**Endosulfine alpha (ENSA) in Chlorocebus sabaeus [A0A0D9RZN6]**

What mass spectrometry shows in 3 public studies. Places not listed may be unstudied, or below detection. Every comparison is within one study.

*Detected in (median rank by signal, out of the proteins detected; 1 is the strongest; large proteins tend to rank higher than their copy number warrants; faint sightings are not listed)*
Vero E6 cells (Chlorocebus sabaeus with Severe acute respiratory syndrome coronavirus 2)  rank 870 of 5200 (2 studies, 290 to 1400)
Vero E6 cells  rank 1400 of 5100 (2 studies, 250 to 2600)
COS-7 cells  rank 3400 of 7900 (1 study)